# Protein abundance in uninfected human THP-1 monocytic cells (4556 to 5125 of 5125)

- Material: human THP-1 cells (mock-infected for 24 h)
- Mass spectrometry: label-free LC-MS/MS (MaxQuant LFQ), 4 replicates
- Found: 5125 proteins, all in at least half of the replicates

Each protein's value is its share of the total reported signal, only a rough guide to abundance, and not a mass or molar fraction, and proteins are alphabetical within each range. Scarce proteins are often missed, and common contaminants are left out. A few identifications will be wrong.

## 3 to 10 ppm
gene	description
AAGAB	Alpha- and gamma-adaptin-binding protein p34
ANAPC2	Anaphase-promoting complex subunit 2
ANKRD13A	Ankyrin repeat domain-containing protein 13A
ANKRD28	Serine/threonine-protein phosphatase 6 regulatory ankyrin repeat subunit A
AP1S1	AP-1 complex subunit sigma-1A
APOO	MICOS complex subunit MIC26
ARB2A	Cotranscriptional regulator ARB2A
ARHGAP11A/ARHGAP11B	Rho GTPase-activating protein 11A
ARHGAP25	Rho GTPase-activating protein 25
ARID4B	AT-rich interactive domain-containing protein 4B
ASDURF	ASNSD1 upstream open reading frame protein
ATRN	Attractin
AURKA	Aurora kinase A
B4GALT5	Beta-1,4-galactosyltransferase 5
BCAT1	Branched-chain-amino-acid aminotransferase, cytosolic
BCL7C	B-cell CLL/lymphoma 7 protein family member C
BLOC1S5	Biogenesis of lysosome-related organelles complex 1 subunit 5
BRD9	Bromodomain-containing protein 9
C11orf68	UPF0696 protein C11orf68
CASC3	Protein CASC3
CCDC9	Coiled-coil domain-containing protein 9
CCND3	G1/S-specific cyclin-D3
CDK5RAP2	CDK5 regulatory subunit-associated protein 2
CDYL	Chromodomain Y-like protein
CENPF	Centromere protein F
CENPH	Centromere protein H
CEP131	Centrosomal protein of 131 kDa
CEP76	Centrosomal protein of 76 kDa
CEP97	Centrosomal protein of 97 kDa
CHD2	Chromodomain-helicase-DNA-binding protein 2
CHLSN	Protein cholesin
CHTF18	Chromosome transmission fidelity protein 18 homolog
CLGN	Calmegin
CMAS	N-acylneuraminate cytidylyltransferase
CNK3/IPCEF1/IPCEF1	CNK3/IPCEF1 fusion protein
CTNNB1	Catenin beta-1
CTU1	Cytoplasmic tRNA 2-thiolation protein 1
CYP20A1	Cytochrome P450 20A1
DDX11/DDX11L8/DDX12P	ATP-dependent DNA helicase DDX11
DDX59	Probable ATP-dependent RNA helicase DDX59
DGAT1	Diacylglycerol O-acyltransferase 1
DGCR8	Microprocessor complex subunit DGCR8
DHRS7	Dehydrogenase/reductase SDR family member 7
DLG1	Disks large homolog 1
DPH5	Diphthine methyl ester synthase
DTWD1	tRNA-uridine aminocarboxypropyltransferase 1
DUSP9	Dual specificity protein phosphatase 9
DYRK1A/DYRK1B	Dual specificity tyrosine-phosphorylation-regulated kinase 1A
EBF2/EBF3/EBF1/…	Transcription factor COE2
ENDOG	Endonuclease G, mitochondrial
ENOSF1	Mitochondrial enolase superfamily member 1
ERGIC3	Endoplasmic reticulum-Golgi intermediate compartment protein 3
ESS2	Splicing factor ESS-2 homolog
F8A1	40-kDa huntingtin-associated protein
FAM120B	Constitutive coactivator of peroxisome proliferator-activated receptor gamma
FAM98C	Protein FAM98C
FBRS	Probable fibrosin-1
FDX1	Adrenodoxin, mitochondrial
FRMD8	FERM domain-containing protein 8
GBP4	Guanylate-binding protein 4
GNA15	Guanine nucleotide-binding protein subunit alpha-15
GORASP1	Golgi reassembly-stacking protein 1
GTF2H3	General transcription factor IIH subunit 3
HAUS2	HAUS augmin-like complex subunit 2
HGSNAT	Heparan-alpha-glucosaminide N-acetyltransferase
HIRA	Protein HIRA
HLA-C	HLA class I histocompatibility antigen, C alpha chain
HMGN3	High mobility group nucleosome-binding domain-containing protein 3
HVCN1	Voltage-gated hydrogen channel 1
IL18	Interleukin-18
INPP1	Inositol polyphosphate 1-phosphatase
INTS5	Integrator complex subunit 5
IRAG2	Inositol 1,4,5-triphosphate receptor associated 2
ITPR3	Inositol 1,4,5-trisphosphate-gated calcium channel ITPR3
JUP	Junction plakoglobin
KAT8	Histone acetyltransferase KAT8
KATNA1	Katanin p60 ATPase-containing subunit A1
KATNB1	Katanin p80 WD40 repeat-containing subunit B1
KIF14	Kinesin-like protein KIF14
KIF3B	Kinesin-like protein KIF3B
KLHDC4	Kelch domain-containing protein 4
LIN7C/LIN7A	Protein lin-7 homolog C
LRCH1	Leucine-rich repeat and calponin homology domain-containing protein 1
LRMDA	Leucine-rich melanocyte differentiation-associated protein
LRRC42	Leucine-rich repeat-containing protein 42
LRRFIP2	Leucine-rich repeat flightless-interacting protein 2
LRSAM1	E3 ubiquitin-protein ligase LRSAM1
MAP2K6	Dual specificity mitogen-activated protein kinase kinase 6
MAP3K1	Mitogen-activated protein kinase kinase kinase 1
MBP	Myelin basic protein
MCL1	Induced myeloid leukemia cell differentiation protein Mcl-1
MED12	Mediator of RNA polymerase II transcription subunit 12
MED24	Mediator of RNA polymerase II transcription subunit 24
MED27	Mediator of RNA polymerase II transcription subunit 27
MED30	Mediator of RNA polymerase II transcription subunit 30
METTL15	12S rRNA N(4)-cytidine methyltransferase METTL15
MFSD1	Lysosomal dipeptide transporter MFSD1
MICU2	Calcium uptake protein 2, mitochondrial
MIPEP	Mitochondrial intermediate peptidase
MIS18BP1	Mis18-binding protein 1
MKLN1	Muskelin
MLYCD	Malonyl-CoA decarboxylase, mitochondrial
MOCS2	Molybdopterin synthase catalytic subunit
MRPL30	Large ribosomal subunit protein uL30m
MTFR2	Mitochondrial fission regulator 2
MX2	Interferon-induced GTP-binding protein Mx2
NAA16	N-alpha-acetyltransferase 16, NatA auxiliary subunit
NAA30	N-alpha-acetyltransferase 30
NAA40	N-alpha-acetyltransferase 40
NR2C2	Nuclear receptor subfamily 2 group C member 2
NSL1	Kinetochore-associated protein NSL1 homolog
NSRP1	Nuclear speckle splicing regulatory protein 1
OGFRL1	Opioid growth factor receptor-like protein 1
ORC2	Origin recognition complex subunit 2
ORC6	Origin recognition complex subunit 6
OXSM	3-oxoacyl-[acyl-carrier-protein] synthase, mitochondrial
PAN3	PAN2-PAN3 deadenylation complex subunit PAN3
PASK	PAS domain-containing serine/threonine-protein kinase
PDCD2L	Programmed cell death protein 2-like
PDE6D	Retinal rod rhodopsin-sensitive cGMP 3',5'-cyclic phosphodiesterase subunit delta
PHACTR4	Phosphatase and actin regulator 4
PLEKHF2	Pleckstrin homology domain-containing family F member 2
PMS2	Mismatch repair endonuclease PMS2
POLRMT	DNA-directed RNA polymerase, mitochondrial
PPP1R18	Phostensin
PRORP	Mitochondrial ribonuclease P catalytic subunit
PTDSS1	Phosphatidylserine synthase 1
QSOX2	Sulfhydryl oxidase 2
RAD54B	DNA repair and recombination protein RAD54B
RASA1	Ras GTPase-activating protein 1
RBFA	Putative ribosome-binding factor A, mitochondrial
RFK	Riboflavin kinase
RFXAP	Regulatory factor X-associated protein
RHOC	Rho-related GTP-binding protein RhoC
RIMS3	Regulating synaptic membrane exocytosis protein 3
RIN1	Ras and Rab interactor 1
RRAS2	Ras-related protein R-Ras2
S100P	Protein S100-P
SCML2	Sex comb on midleg-like protein 2
SDC2	Syndecan-2
SENP6	Sentrin-specific protease 6
SLC12A9	Solute carrier family 12 member 9
SLC27A4	Long-chain fatty acid transport protein 4
SLC35E1	Solute carrier family 35 member E1
SLC43A3	Equilibrative nucleobase transporter 1
SLC7A1	High affinity cationic amino acid transporter 1
SLX9	Ribosome biogenesis protein SLX9 homolog
SMARCAL1	SWI/SNF-related matrix-associated actin-dependent regulator of chromatin subfamily A-like protein 1
SMARCD1	SWI/SNF-related matrix-associated actin-dependent regulator of chromatin subfamily D member 1
SPARC	SPARC
STARD3NL	STARD3 N-terminal-like protein
TADA1	Transcriptional adapter 1
TANK	TRAF family member-associated NF-kappa-B activator
TAX1BP1	Tax1-binding protein 1
TDRD3	Tudor domain-containing protein 3
THEM4	Acyl-coenzyme A thioesterase THEM4
THEMIS2	Protein THEMIS2
TLE3	Transducin-like enhancer protein 3
TLK1	Serine/threonine-protein kinase tousled-like 1
TNRC6B	Trinucleotide repeat-containing gene 6B protein
TRAF6	TNF receptor-associated factor 6
TRAPPC6A	Trafficking protein particle complex subunit 6A
TSC2	Tuberin
TSEN34	tRNA-splicing endonuclease subunit Sen34
TSPYL5	Testis-specific Y-encoded-like protein 5
TTC17	Tetratricopeptide repeat protein 17
TTC33	Tetratricopeptide repeat protein 33
TTC5	Tetratricopeptide repeat protein 5
UBAC1	Ubiquitin-associated domain-containing protein 1
UBE2J2	Ubiquitin-conjugating enzyme E2 J2
UNG	Uracil-DNA glycosylase
UNK	RING finger protein unkempt homolog
UQCC1	Ubiquinol-cytochrome c reductase complex assembly factor 1
UQCC4	Ubiquinol-cytochrome c reductase complex assembly factor 4
USP16	Ubiquitin carboxyl-terminal hydrolase 16
UXS1	UDP-glucuronic acid decarboxylase 1
VCPKMT	Protein N-lysine methyltransferase METTL21D
VEZF1	Vascular endothelial zinc finger 1
VPS50	Syndetin
VPS72	Vacuolar protein sorting-associated protein 72 homolog
WDR41	WD repeat-containing protein 41
WRNIP1	ATPase WRNIP1
YIF1B	Protein YIF1B
ZNF316	Zinc finger protein 316
ZNF574	Zinc finger protein 574
ZNF644	Zinc finger protein 644
ZNF93	Zinc finger protein 93
ZWILCH	Protein zwilch homolog

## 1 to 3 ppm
gene	protein
ACAD10	Acyl-CoA dehydrogenase family member 10
ACOT4	Peroxisomal succinyl-coenzyme A thioesterase
ACTR8	Actin-related protein 8
ADAM15	Disintegrin and metalloproteinase domain-containing protein 15
ADPRH	ADP-ribosylhydrolase ARH1
AFF1	AF4/FMR2 family member 1
AGAP3	Arf-GAP with GTPase, ANK repeat and PH domain-containing protein 3
ALG1	Chitobiosyldiphosphodolichol beta-mannosyltransferase
AMMECR1	Nuclear protein AMMECR1
ANAPC11	Anaphase-promoting complex subunit 11
ANAPC13	Anaphase-promoting complex subunit 13
ANAPC15	Anaphase-promoting complex subunit 15
ANKRD13D	Ankyrin repeat domain-containing protein 13D
ANKRD39	Ankyrin repeat domain-containing protein 39
ANKZF1	tRNA endonuclease ANKZF1
AP4B1	AP-4 complex subunit beta-1
AP4E1	AP-4 complex subunit epsilon-1
AP5Z1	AP-5 complex subunit zeta-1
APOL2	Apolipoprotein L2
APP	Amyloid-beta precursor protein
ARHGAP19	Rho GTPase-activating protein 19
ARHGEF16	Rho guanine nucleotide exchange factor 16
ARMC10	Armadillo repeat-containing protein 10
ARMC5	Armadillo repeat-containing protein 5
ARPIN/AP3S2	Arpin
ARRDC1	Arrestin domain-containing protein 1
ATAD2B	ATPase family AAA domain-containing protein 2B
ATR	Serine/threonine-protein kinase ATR
AVL9	Late secretory pathway protein AVL9 homolog
B4GALT1	Beta-1,4-galactosyltransferase 1
BAIAP2	BAR/IMD domain-containing adapter protein 2
BANK1	B-cell scaffold protein with ankyrin repeats
BCOR	BCL-6 corepressor
BCS1L	Mitochondrial chaperone BCS1
BLTP2	Bridge-like lipid transfer protein family member 2
BMP2K	BMP-2-inducible protein kinase
BRF1	Transcription factor IIIB 90 kDa subunit
BRPF1	Peregrin
C17orf75	Protein Njmu-R1
C1orf122	Uncharacterized protein C1orf122
C1orf174	UPF0688 protein C1orf174
CAAP1	Caspase activity and apoptosis inhibitor 1
CABIN1	Calcineurin-binding protein cabin-1
CAMKK2	Calcium/calmodulin-dependent protein kinase kinase 2
CARD19	Caspase recruitment domain-containing protein 19
CASKIN1	Caskin-1
CASP10	Caspase-10
CBX4	E3 SUMO-protein ligase CBX4
CCDC127	Coiled-coil domain-containing protein 127
CCDC137	Coiled-coil domain-containing protein 137
CCM2	Cerebral cavernous malformations 2 protein
CCNDBP1	Cyclin-D1-binding protein 1
CD300A	CMRF35-like molecule 8
CD4	T-cell surface glycoprotein CD4
CD93	Complement component C1q receptor
CDC45	Cell division control protein 45 homolog
CDC7	Cell division cycle 7-related protein kinase
CENPT	Centromere protein T
CEP250	Centrosome-associated protein CEP250
CEP72	Centrosomal protein of 72 kDa
CEP85	Centrosomal protein of 85 kDa
CFL2	Cofilin-2
CHKB	Choline/ethanolamine kinase
CHMP1B	Charged multivesicular body protein 1b
CISD3	CDGSH iron-sulfur domain-containing protein 3, mitochondrial
CLTCL1	Clathrin heavy chain 2
CNST	Consortin
COMMD6	COMM domain-containing protein 6
CTU2	Cytoplasmic tRNA 2-thiolation protein 2
CWC25	Pre-mRNA-splicing factor CWC25 homolog
CYBB	NADPH oxidase 2
DAPK3	Death-associated protein kinase 3
DDA1	DET1- and DDB1-associated protein 1
DEGS1	Sphingolipid delta(4)-desaturase DES1
DENND4C	DENN domain-containing protein 4C
DGUOK	Deoxyguanosine kinase, mitochondrial
DHX33	ATP-dependent RNA helicase DHX33
DHX57	Putative ATP-dependent RNA helicase DHX57
DIPK2A	Divergent protein kinase domain 2A
DNAJC15	DnaJ homolog subfamily C member 15
DNLZ	DNL-type zinc finger protein
DSCC1	Sister chromatid cohesion protein DCC1
DTNBP1	Dysbindin
E2F4	Transcription factor E2F4
EDEM1	ER degradation-enhancing alpha-mannosidase-like protein 1
EFEMP1	EGF-containing fibulin-like extracellular matrix protein 1
ELP6	Elongator complex protein 6
EMC10	ER membrane protein complex subunit 10
EMC6	ER membrane protein complex subunit 6
ENDOD1	Endonuclease domain-containing 1 protein
ENGASE	Cytosolic endo-beta-N-acetylglucosaminidase
EOGT	EGF domain-specific O-linked N-acetylglucosamine transferase
EPM2AIP1	EPM2A-interacting protein 1
ERCC3	General transcription and DNA repair factor IIH helicase/translocase subunit XPB
ERCC6L	DNA excision repair protein ERCC-6-like
F10	Coagulation factor X
FAM20B	Glycosaminoglycan xylosylkinase
FASTKD1	FAST kinase domain-containing protein 1, mitochondrial
FASTKD3	FAST kinase domain-containing protein 3, mitochondrial
FBXL18	F-box/LRR-repeat protein 18
FBXO11	F-box only protein 11
FBXO9	F-box only protein 9
FHL1	Four and a half LIM domains protein 1
FLOT1	Flotillin-1
FTO	Alpha-ketoglutarate-dependent dioxygenase FTO
GALNT2	Polypeptide N-acetylgalactosaminyltransferase 2
GCAT	2-amino-3-ketobutyrate coenzyme A ligase, mitochondrial
GIMAP1	GTPase IMAP family member 1
GIPC3	PDZ domain-containing protein GIPC3
GPAT4	Glycerol-3-phosphate acyltransferase 4
GTPBP6	Putative GTP-binding protein 6
GZF1	GDNF-inducible zinc finger protein 1
HACL1	2-hydroxyacyl-CoA lyase 1
HASPIN	Serine/threonine-protein kinase haspin
HAUS8	HAUS augmin-like complex subunit 8
HDAC6	Protein deacetylase HDAC6
HDAC8	Histone deacetylase 8
HDAC9	Histone deacetylase 9
HEATR6	HEAT repeat-containing protein 6
HELB	DNA helicase B
HELZ2	3'-5' exoribonuclease HELZ2
HENMT1	Small RNA 2'-O-methyltransferase
HIF1AN	Hypoxia-inducible factor 1-alpha inhibitor
HMCES	Abasic site processing protein HMCES
HMGN4	High mobility group nucleosome-binding domain-containing protein 4
IL17RA	Interleukin-17 receptor A
ING5	Inhibitor of growth protein 5
IP6K1	Inositol hexakisphosphate kinase 1
JADE2	E3 ubiquitin-protein ligase Jade-2
KAT5	Histone acetyltransferase KAT5
KCNV2	Potassium voltage-gated channel subfamily V member 2
KCTD10	BTB/POZ domain-containing adapter for CUL3-mediated RhoA degradation protein 3
KDM2B	Lysine-specific demethylase 2B
KIAA0319L	Dyslexia-associated protein KIAA0319-like protein
KIF18B	Kinesin-like protein KIF18B
KIN	DNA/RNA-binding protein KIN17
KLC2	Kinesin light chain 2
KLHDC3	Kelch domain-containing protein 3
KNL1	Outer kinetochore KNL1 complex subunit KNL1
LDB1	LIM domain-binding protein 1
LGALS7	Galectin-7
LIMD2	LIM domain-containing protein 2
LMO7	LIM domain only protein 7
LPGAT1	Acyl-CoA:lysophosphatidylglycerol acyltransferase 1
LPXN	Leupaxin
LRRC8D	Volume-regulated anion channel subunit LRRC8D
LYRM4	LYR motif-containing protein 4
MACO1	Macoilin
MAP4K2	Mitogen-activated protein kinase kinase kinase kinase 2
MASTL	Serine/threonine-protein kinase greatwall
MEAK7	MTOR-associated protein MEAK7
MED11	Mediator of RNA polymerase II transcription subunit 11
MED19	Mediator of RNA polymerase II transcription subunit 19
MED22	Mediator of RNA polymerase II transcription subunit 22
MED31	Mediator of RNA polymerase II transcription subunit 31
MED9	Mediator of RNA polymerase II transcription subunit 9
MIB1	E3 ubiquitin-protein ligase MIB1
MID1IP1	Mid1-interacting protein 1
MIEF1	Mitochondrial ribosome and complex I assembly factor AltMIEF1
MOB2	MOB kinase activator 2
MRPL51	Large ribosomal subunit protein mL51
MTHFR	Methylenetetrahydrofolate reductase (NADPH)
MTMR10	Myotubularin-related protein 10
MTMR3	Phosphatidylinositol-3,5-bisphosphate 3-phosphatase MTMR3
MTO1	5-taurinomethyluridine-[tRNA] synthase subunit MTO1, mitochondrial
MXRA7	Matrix-remodeling-associated protein 7
MYB	Transcriptional activator Myb
MYEF2	Myelin expression factor 2
N4BP1	NEDD4-binding protein 1
NAGLU	Alpha-N-acetylglucosaminidase
NANP	N-acylneuraminate-9-phosphatase
NBEAL2	Neurobeachin-like protein 2
NCOA2	Nuclear receptor coactivator 2
NCOA3	Nuclear receptor coactivator 3
NDUFAF6	NADH dehydrogenase (ubiquinone) complex I, assembly factor 6
NEPRO	Nucleolus and neural progenitor protein
NF1	Neurofibromin
NFX1	Transcriptional repressor NF-X1
NFXL1	NF-X1-type zinc finger protein NFXL1
NISCH	Nischarin
NME7	Nucleoside diphosphate kinase homolog 7
NOTCH1	Neurogenic locus notch homolog protein 1
NPEPL1	Probable aminopeptidase NPEPL1
NSMCE1	Non-structural maintenance of chromosomes element 1 homolog
NSMCE3	Non-structural maintenance of chromosomes element 3 homolog
NUDT18	8-oxo-dGDP phosphatase NUDT18
NUDT7	Peroxisomal coenzyme A diphosphatase NUDT7
ORC1	Origin recognition complex subunit 1
OSBPL5	Oxysterol-binding protein-related protein 5
P2RX4	P2X purinoceptor 4
PALS2	Protein PALS2
PAXBP1	PAX3- and PAX7-binding protein 1
PBX1/PBX3/PBX2	Pre-B-cell leukemia transcription factor 1
PCIF1	mRNA (2'-O-methyladenosine-N(6)-)-methyltransferase
PDE3B	cGMP-inhibited 3',5'-cyclic phosphodiesterase 3B
PGM2L1	Glucose 1,6-bisphosphate synthase
PHKB	Phosphorylase b kinase regulatory subunit beta
PHKG2	Phosphorylase b kinase gamma catalytic chain, liver/testis isoform
PHRF1	PHD and RING finger domain-containing protein 1
PHYH	Phytanoyl-CoA dioxygenase, peroxisomal
PJA2	E3 ubiquitin-protein ligase Praja-2
PLEKHA2	Pleckstrin homology domain-containing family A member 2
PNPLA2	Patatin-like phospholipase domain-containing protein 2
PNPLA6	Patatin-like phospholipase domain-containing protein 6
POC1A	POC1 centriolar protein homolog A
POMP	Proteasome maturation protein
PPCDC	Phosphopantothenoylcysteine decarboxylase
PPP1R3D	Protein phosphatase 1 regulatory subunit 3D
PPP3CC	Serine/threonine-protein phosphatase 2B catalytic subunit gamma isoform
PRR12	Proline-rich protein 12
PTCD1	Pentatricopeptide repeat-containing protein 1, mitochondrial
PTGR2	Prostaglandin reductase 2
PTK2	Focal adhesion kinase 1
RAB22A/RAB31	Ras-related protein Rab-22A
RAB24	Ras-related protein Rab-24
RABGEF1	Rab5 GDP/GTP exchange factor
RAI1	Retinoic acid-induced protein 1
RAP2B/RAP2A	Ras-related protein Rap-2b
RB1CC1	RB1-inducible coiled-coil protein 1
RCCD1	RCC1 domain-containing protein 1
RCOR3	REST corepressor 3
RDH14	Retinol dehydrogenase 14
REEP3	Receptor expression-enhancing protein 3
RENBP	N-acylglucosamine 2-epimerase
RETREG2	Reticulophagy regulator 2
RGS19	Regulator of G-protein signaling 19
RHOT1	Mitochondrial Rho GTPase 1
RMDN2	Regulator of microtubule dynamics protein 2
RNF169	E3 ubiquitin-protein ligase RNF169
RNF170	E3 ubiquitin-protein ligase RNF170
RPP14	Ribonuclease P protein subunit p14
RTN4IP1	NAD(P)H oxidoreductase RTN4IP1, mitochondrial
RUBCNL	Protein associated with UVRAG as autophagy enhancer
SAMD9L	Sterile alpha motif domain-containing protein 9-like
SCRN2	Secernin-2
SELENON	Selenoprotein N
SGPL1	Sphingosine-1-phosphate lyase 1
SIGMAR1	Sigma non-opioid intracellular receptor 1
SIMC1	SUMO-interacting motif-containing protein 1
SIRT1	NAD-dependent protein deacetylase sirtuin-1
SKA1	SKA complex subunit 1
SKA3	Spindle and kinetochore-associated protein 3
SLAIN1	SLAIN motif-containing protein 1
SLC12A7	Solute carrier family 12 member 7
SLC25A36/SLC25A33	Solute carrier family 25 member 36
SLC30A6	Zinc transporter 6
SLC30A7	Zinc transporter 7
SLC30A9	Proton-coupled zinc antiporter SLC30A9, mitochondrial
SMG5	Nonsense-mediated mRNA decay factor SMG5
SNIP1	Smad nuclear-interacting protein 1
SNRNP27	U4/U6.U5 small nuclear ribonucleoprotein 27 kDa protein
SOWAHD	Ankyrin repeat domain-containing protein SOWAHD
SP110	Sp110 nuclear body protein
SP9/SP8	Transcription factor Sp9
SPIN1/SPIN3	Spindlin-1
SQLE	Squalene monooxygenase
SRBD1	S1 RNA-binding domain-containing protein 1
ST3GAL4	CMP-N-acetylneuraminate-beta-galactosamide-alpha-2,3-sialyltransferase 4
SYNJ2	Synaptojanin-2
TAF2	Transcription initiation factor TFIID subunit 2
TAPT1	Transmembrane anterior posterior transformation protein 1 homolog
TASOR2	Protein TASOR 2
TBC1D22B	TBC1 domain family member 22B
TBC1D24	TBC1 domain family member 24
TBC1D2B	TBC1 domain family member 2B
TCEAL4	Transcription elongation factor A protein-like 4
TCF20	Transcription factor 20
TCF3	Transcription factor E2-alpha
TEC	Tyrosine-protein kinase Tec
TGFBR1	TGF-beta receptor type-1
THADA	tRNA (32-2'-O)-methyltransferase regulator THADA
THAP12	52 kDa repressor of the inhibitor of the protein kinase
TIMM21	Mitochondrial import inner membrane translocase subunit Tim21
TMED1	Transmembrane emp24 domain-containing protein 1
TOP3A	DNA topoisomerase 3-alpha
TRAFD1	TRAF-type zinc finger domain-containing protein 1
TRAPPC10	Trafficking protein particle complex subunit 10
TRAPPC9	Trafficking protein particle complex subunit 9
TRIO	Triple functional domain protein
TRMT10A	tRNA methyltransferase 10 homolog A
TRPC6	Short transient receptor potential channel 6
TSR2	Pre-rRNA-processing protein TSR2 homolog
TTC39C	Tetratricopeptide repeat protein 39C
TUT7	Terminal uridylyltransferase 7
TYW3	tRNA wybutosine-synthesizing protein 3 homolog
UBR2	E3 ubiquitin-protein ligase UBR2
UFSP2	Ufm1-specific protease 2
ULK3	Serine/threonine-protein kinase ULK3
UNC119	Protein unc-119 homolog A
UQCC6	Ubiquinol-cytochrome c reductase complex assembly factor 6
URB2	Unhealthy ribosome biogenesis protein 2 homolog
USP36	Ubiquitin carboxyl-terminal hydrolase 36
UXT	Protein UXT
VMA22	Vacuolar ATPase assembly protein VMA22
VPS37C	Vacuolar protein sorting-associated protein 37C
VWA8	von Willebrand factor A domain-containing protein 8
WDFY2	WD repeat and FYVE domain-containing protein 2
WDR13	WD repeat-containing protein 13
WDR83OS	PAT complex subunit Asterix
WDTC1	WD and tetratricopeptide repeats protein 1
WRAP53	Telomerase Cajal body protein 1
WWP2	NEDD4-like E3 ubiquitin-protein ligase WWP2
XAF1	XIAP-associated factor 1
XIAP	E3 ubiquitin-protein ligase XIAP
XYLB	Xylulose kinase
YBEY	Endoribonuclease YbeY
YIF1A	Protein YIF1A
YY1AP1/GON4L	YY1-associated protein 1
YY2	Transcription factor YY2
ZBTB40	Zinc finger and BTB domain-containing protein 40
ZCCHC10	Zinc finger CCHC domain-containing protein 10
ZCRB1	Zinc finger CCHC-type and RNA-binding motif-containing protein 1
ZFAND2B	AN1-type zinc finger protein 2B
ZFX/ZFY	Zinc finger X-chromosomal protein
ZFYVE16	Zinc finger FYVE domain-containing protein 16
ZMYM2	Zinc finger MYM-type protein 2
ZMYND11	Zinc finger MYND domain-containing protein 11
ZNF124	Zinc finger protein 124
ZNF385A	Zinc finger protein 385A
ZNF451	E3 SUMO-protein ligase ZNF451
ZNF460/ZNF543/ZNF264	Zinc finger protein 460

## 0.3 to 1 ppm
gene_name	protein_name
APC	Adenomatous polyposis coli protein
ATG9A	Autophagy-related protein 9A
ATP2C1	Calcium-transporting ATPase type 2C member 1
B3GALT6	Beta-1,3-galactosyltransferase 6
BSDC1	BSD domain-containing protein 1
C18orf21	UPF0711 protein C18orf21
CEP152	Centrosomal protein of 152 kDa
CIR1	Corepressor interacting with RBPJ 1
DCAF5	DDB1- and CUL4-associated factor 5
DEPTOR	DEP domain-containing mTOR-interacting protein
DHX35	Probable ATP-dependent RNA helicase DHX35
DMAC2L	ATP synthase subunit s, mitochondrial
DTNA	Dystrobrevin alpha
DVL2/DVL3	Segment polarity protein dishevelled homolog DVL-2
ERCC4	DNA repair endonuclease XPF
ERGIC1	Endoplasmic reticulum-Golgi intermediate compartment protein 1
FARS2	Phenylalanine--tRNA ligase, mitochondrial
FBN2	Fibrillin-2
FBXO38	F-box only protein 38
GATAD1	GATA zinc finger domain-containing protein 1
GLUD2	Glutamate dehydrogenase 2, mitochondrial
ICAM3	Intercellular adhesion molecule 3
INPP5K	Inositol polyphosphate 5-phosphatase K
KIAA1217	Sickle tail protein homolog
KIF1C/KIF1B	Kinesin-like protein KIF1C
L3MBTL2	Lethal(3)malignant brain tumor-like protein 2
LAMC1	Laminin subunit gamma-1
METTL5	rRNA N(6)-adenosine-methyltransferase METTL5
NEDD4/NEDD4L	E3 ubiquitin-protein ligase NEDD4
NME6	Nucleoside diphosphate kinase 6
NMNAT3	Nicotinamide/nicotinic acid mononucleotide adenylyltransferase 3
PACSIN3	Protein kinase C and casein kinase substrate in neurons protein 3
PAPSS1	Bifunctional 3'-phosphoadenosine 5'-phosphosulfate synthase 1
PARS2	Probable proline--tRNA ligase, mitochondrial
PDSS1	All trans-polyprenyl-diphosphate synthase PDSS1
PHF20L1	PHD finger protein 20-like protein 1
PHF8	Histone lysine demethylase PHF8
PHLDB1	Pleckstrin homology-like domain family B member 1
PPP2CB	Serine/threonine-protein phosphatase 2A catalytic subunit beta isoform
RAD18	E3 ubiquitin-protein ligase RAD18
RBM47	RNA-binding protein 47
RCN3	Reticulocalbin-3
RIPOR1	Rho family-interacting cell polarization regulator 1
SIRT6	NAD-dependent protein deacylase sirtuin-6
SRSF4	Serine/arginine-rich splicing factor 4
STX3	Syntaxin-3
SVIL	Supervillin
TIFA	TRAF-interacting protein with FHA domain-containing protein A
TMEM245	Transmembrane protein 245
TSR3	18S rRNA aminocarboxypropyltransferase
USP25	Ubiquitin carboxyl-terminal hydrolase 25
UVRAG	UV radiation resistance-associated gene protein
XPO6	Exportin-6
ZNF106/TGDS	Zinc finger protein 106
ZNF256/ZNF211/ZNF547/…	Zinc finger protein 256
ZNF511	Zinc finger protein 511
ZNF668	Zinc finger protein 668

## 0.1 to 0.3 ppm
symbol	description
EPC1	Enhancer of polycomb homolog 1
GORAB	RAB6-interacting golgin
GPR108	Protein GPR108
SAMD4B	Protein Smaug homolog 2